Title: Homo sapiens EMSY (BRCA2-interacting transcriptional repressor EMSY) (entries 1 to 181 of 363)

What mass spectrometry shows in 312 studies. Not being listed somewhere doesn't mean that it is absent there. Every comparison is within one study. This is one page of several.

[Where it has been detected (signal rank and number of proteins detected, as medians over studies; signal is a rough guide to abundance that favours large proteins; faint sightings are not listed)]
  mammary xenograft tumor (Homo sapiens with Mus musculus) — #240 of 8100 (1 study)
  EGI-1 cells — #510 of 5800 (1 study)
  D283 Med cells — #810 of 9600 (1 study)
  RPE1 cells — #720 of 3800 (2 studies, 110 to 1300)
  LM2 cells — #1500 of 7400 (1 study)
  JJN-3 cells — #1600 of 8400 (1 study)
  vertebra bone marrow — #1400 of 5400 (1 study)
  blastocyst — #1400 of 5800 (1 study)
  PNT1A cells — #1400 of 5300 (1 study)
  iPSC-derived neural cells — #2000 of 8300 (1 study)
  2-cell embryo — #1800 of 6100 (1 study)
  RC-K8 cells — #2100 of 7800 (1 study)
  pheochromocytoma cells — #1500 of 3600 (1 study)
  germinal vesicle oocytes — #2000 of 6000 (1 study)
  DKFZ-BT40 cells — #2000 of 5600 (1 study)
  OCI-Ly1 cells — #2400 of 7900 (1 study)
  iPSC-derived retinal pigment epithelium — #2300 of 7600 (1 study)
  NCI-H929 cells — #2500 of 8500 (1 study)
  DKFZ-BT66 cells — #2100 of 5700 (1 study)
  VCaP cells — #2400 of 7100 (1 study)
  NALM-6 cells — #2600 of 8100 (1 study)
  iPSC-derived neuronal cells — #2600 of 7600 (1 study)
  SEM cells — #2700 of 8100 (1 study)
  RH36 cells — #2000 of 4300 (1 study)
  K029A cells — #2600 of 6600 (1 study)
  22Rv1 cells — #2500 of 6300 (2 studies, 1400 to 3600)
  mammary epithelial and breast cancer cell lines — #2100 of 4300 (1 study)
  LNCaP AI cells — #2600 of 6700 (1 study)
  vertebra — #2400 of 5700 (1 study)
  pelvis bone marrow — #2400 of 5500 (1 study)
  ovarian tumor — #2800 of 7300 (1 study)
  osteosarcoma cells — #2800 of 7100 (1 study)
  WM239A cells — #2800 of 7200 (1 study)
  Ewing sarcoma cells — #2900 of 7300 (1 study)
  PEO1 cells — #2700 of 6300 (1 study)
  giant cell tumor of bone cells — #2900 of 7000 (1 study)
  A549 cells (Homo sapiens with Severe acute respiratory syndrome coronavirus 2) — #2300 of 4500 (1 study)
  iPSC-derived neurons — #3000 of 7400 (2 studies, 1000 to 4900)
  Merkel cell carcinoma xenograft tumor (Homo sapiens with Mus musculus) — #3600 of 11000 (1 study)
  MAST109 cells — #3300 of 8700 (1 study)
  MM6 cells — #2700 of 5900 (1 study)
  iPSC-derived cardiac cells — #2900 of 6800 (1 study)
  bone marrow mesenchymal stem cells — #3000 of 7100 (1 study)
  SD-1 cells — #2800 of 5700 (1 study)
  SCaBER cells — #2700 of 5400 (1 study)
  COR-L24 cells — #3400 of 8500 (1 study)
  skull — #2600 of 5100 (1 study)
  PANC-1 cells — #3300 of 8200 (2 studies, 2400 to 4300)
  fibroblasts (Homo sapiens with Human betaherpesvirus 5) — #3000 of 6900 (1 study)
  Mono-Mac-6 cells — #2900 of 6000 (1 study)
  MCF7 and T47D cells — #3200 of 7400 (1 study)
  KM12L4a cells — #2800 of 5600 (1 study)
  Mast97 cells — #3500 of 8700 (1 study)
  T-ALL cells — #3200 of 7500 (1 study)
  RD cells — #3300 of 7700 (2 studies, 1900 to 4600)
  U-937 cells — #3000 of 6500 (2 studies, 2800 to 3200)
  TT cells — #3400 of 8100 (1 study)
  UT-7 cells — #2900 of 5900 (1 study)
  KG-1 cells — #3000 of 6000 (1 study)
  HK-2 cells (Homo sapiens with Severe acute respiratory syndrome coronavirus 2) — #2500 of 4300 (1 study)
  OVCAR-3 cells — #3600 of 8700 (2 studies, 3200 to 3900)
  EOL-1 cells — #2900 of 5900 (1 study)
  SU.86.86 cells — #3400 of 7900 (1 study)
  KYSE-270 cells — #3600 of 8300 (1 study)
  prostate cancer cells — #3900 of 9600 (1 study)
  MCF-7 cells — #3500 of 7800 (11 studies, middle half 2900 to 4300)
  mesangial cells — #3300 of 6800 (1 study)
  valve interstitial cells — #3500 of 7600 (1 study)
  CD34+ hematopoietic stem/progenitor cells — #3300 of 7000 (1 study)
  PL-21 cells — #3000 of 5700 (1 study)
  HFFF-TERT fibroblasts (Homo sapiens with human cytomegalovirus) — #3400 of 7300 (1 study)
  Jurkat cells — #3500 of 7600 (4 studies, 3200 to 4900)
  HT-1080 cells — #3700 of 8200 (1 study)
  ME-1 cells — #3100 of 5800 (1 study)
  blood neutrophils — #2700 of 4500 (2 studies, 2100 to 3400)
  SK-N-BE(2) cells — #3300 of 6600 (2 studies, 2900 to 3700)
  BT-20 cells — #3700 of 8100 (1 study)
  1321N1 cells — #4300 of 11000 (1 study)
  KG-1a cells — #3200 of 6000 (1 study)
  KM12 cells — #3100 of 5500 (2 studies, 1900 to 4200)
  BT-474 cells — #3700 of 8000 (2 studies, 3500 to 3900)
  SET-2 cells — #3200 of 5900 (1 study)
  OCI-AML2 cells — #3000 of 5200 (2 studies, 2500 to 3500)
  LS180 cells — #4300 of 11000 (1 study)
  NB4 cells — #3200 of 6000 (1 study)
  cultured breast cell line — #3500 of 6900 (1 study)
  Kasumi-1 cells — #3000 of 5200 (2 studies, 2800 to 3300)
  MM.1S cells — #3500 of 7000 (3 studies, 3200 to 3500)
  osteoblasts — #3500 of 7100 (1 study)
  SKM-1 cells — #3300 of 6000 (1 study)
  medulloblastoma tumor — #3800 of 8300 (1 study)
  SK-N-BE(2) cells (Homo sapiens with Human alphaherpesvirus 3) — #3200 of 5600 (1 study)
  NCI-H660 cells — #4100 of 9500 (1 study)
  Flp-In T-REx 293 cells — #3900 of 8300 (1 study)
  SW1990 cells — #3600 of 7000 (1 study)
  RS4;11 cells — #3300 of 5800 (1 study)
  neural progenitor cells — #3700 of 7300 (3 studies, 3200 to 4700)
  HCT116 cells — #3800 of 7800 (9 studies, middle half 3700 to 5000)
  A549 cells — #3600 of 6900 (9 studies, middle half 3400 to 4400)
  KCNR cells — #4000 of 8700 (1 study)
  gastric cancer cell lines — #3700 of 7500 (1 study)
  embryonic stem cells — #3700 of 7200 (5 studies, 2600 to 4000)
  HMC3 cells — #3900 of 8100 (2 studies, 3700 to 4100)
  SH-SY5Y cells — #4100 of 8700 (7 studies, 1100 to 4700)
  GAMG cells — #3800 of 7400 (1 study)
  fibroblasts (Homo sapiens with Murine respirovirus) — #3800 of 7300 (1 study)
  MIA PaCa-2 cells — #3600 of 6500 (4 studies, 1200 to 4200)
  HFFF-TERT fibroblasts (Homo sapiens with Human betaherpesvirus 5) — #3700 of 7000 (2 studies)
  ML-2 cells — #3400 of 5800 (1 study)
  HLE-B3 cells — #3000 of 4600 (1 study)
  HEK293 cells — #3800 of 7200 (15 studies, middle half 3400 to 4800)
  fibroblasts — #3800 of 7300 (3 studies, 3700 to 4500)
  cervical squamous cell carcinoma cells — #3600 of 6300 (1 study)
  head and neck squamous cell carcinoma tumor — #4300 of 9200 (1 study)
  MelJuSo cells — #3200 of 5000 (2 studies, 2100 to 4300)
  HaCaT cells — #4100 of 8400 (3 studies, 3800 to 5000)
  OCI-AML3 cells — #3500 of 6000 (1 study)
  cerebral organoids — #4000 of 7700 (2 studies, 3400 to 4500)
  tumor — #3600 of 6200 (1 study)
  MDA-MB-468 cells — #4700 of 11000 (1 study)
  MOLM-13 cells — #3500 of 5800 (3 studies, 2600 to 5300)
  RKO cells — #3900 of 7400 (1 study)
  DAOY cells — #3800 of 7000 (1 study)
  NB1 cells — #4200 of 8300 (2 studies, 3100 to 5300)
  OCI-AML5 cells — #3500 of 5900 (1 study)
  THP-1 cells — #3600 of 6000 (4 studies, 2800 to 4500)
  U2OS cells — #3900 of 7000 (10 studies, middle half 3100 to 4300)
  A375 cells — #3600 of 6200 (2 studies, 2200 to 5000)
  MDA-MB-231 cells — #3900 of 7000 (6 studies, 1000 to 5300)
  colorectal cancer organoids — #3700 of 6400 (1 study)
  PSN1 cells — #4400 of 8900 (1 study)
  LP-1 cells — #4200 of 8100 (1 study)
  TIG-3 cells — #3800 of 6700 (1 study)
  CD4+ T cells — #4100 of 7700 (2 studies, 3300 to 4900)
  HepG2 cells — #4200 of 8200 (5 studies, 2500 to 6200)
  PC-3 cells — #4100 of 7500 (3 studies, 1300 to 5400)
  medulloblastoma — #4100 of 7700 (2 studies, 3800 to 4400)
  Calu-3 cells (Homo sapiens with Severe acute respiratory syndrome coronavirus 2) — #4100 of 7400 (1 study)
  LGG275 astrocytoma cells — #3400 of 5300 (1 study)
  neurons — #3600 of 5800 (1 study)
  T47D cells — #3300 of 4800 (1 study)
  HEL92.1.7 cells — #3600 of 5800 (1 study)
  OVCAR-8 cells — #3800 of 6600 (1 study)
  SIG-M5 cells — #3600 of 5800 (1 study)
  HL-60 cells — #3600 of 5700 (1 study)
  Panc 10.05 cells — #3500 of 5500 (1 study)
  iPSC-derived dopaminergic neurons — #4500 of 8800 (1 study)
  K562 cells — #4000 of 7000 (2 studies, 4000 to 4100)
  HEK293T cells — #4200 of 7400 (10 studies, middle half 2400 to 4800)
  skin fibroblasts — #4200 of 7300 (2 studies, 2100 to 6200)
  cancer cell lines — #4000 of 6900 (2 studies, 3700 to 4400)
  glioblastoma cells — #4500 of 8700 (2 studies, 2500 to 6600)
  HaCaT cells (Homo sapiens with Human alphaherpesvirus 1) — #3700 of 5800 (1 study)
  MV4-11 cells — #4200 of 7400 (3 studies, 3600 to 5000)
  PLB-985 cells — #3800 of 5900 (1 study)
  mesenchymal stem cells — #4100 of 6900 (2 studies, 4000 to 4100)
  double-positive cells — #3700 of 5800 (1 study)
  LS1034 cells — #4400 of 7900 (1 study)
  lentoid bodies — #4600 of 8700 (1 study)
  MD55A3 cells — #4300 of 7700 (1 study)
  iPSC-derived cardiomyocytes — #5200 of 11000 (1 study)
  induced pluripotent stem cells — #4400 of 7800 (10 studies, middle half 3900 to 5100)
  BT-549 cells — #4400 of 7500 (1 study)
  LNCaP cells — #4800 of 8800 (1 study)
  SNU-C5 cells — #4500 of 8000 (1 study)
  SNU-C5 cells (Homo sapiens with Escherichia coli) — #4900 of 9100 (1 study)
  EA.hy926 cells — #4600 of 7900 (2 studies, 4500 to 4600)
  CD8+ CAR-T cells — #4100 of 6400 (1 study)
  A549 cells (Homo sapiens with Influenza A virus) — #4800 of 8800 (2 studies, 4000 to 5700)
  HT-29 cells — #4900 of 9100 (3 studies, 2400 to 5500)
  cancer-associated fibroblasts — #4100 of 6400 (1 study)
  SUM159PT cells — #4300 of 6800 (2 studies, 3600 to 4900)
  iPSC-derived endothelial cells — #4300 of 6700 (1 study)
  embryoid bodies — #4500 of 7200 (1 study)
  AML cells — #4000 of 5700 (1 study)
  foreskin fibroblasts — #4500 of 7200 (1 study)
  neural stem cells — #4900 of 8400 (2 studies, 4100 to 5600)
  ARPE-19 cells — #4900 of 8300 (1 study)
  EBC-1 cells — #4500 of 7100 (1 study)
  HFFF2 cells (Homo sapiens with Human betaherpesvirus 5) — #4500 of 6800 (1 study)
  kidney tubular epithelial cells — #5200 of 9200 (1 study)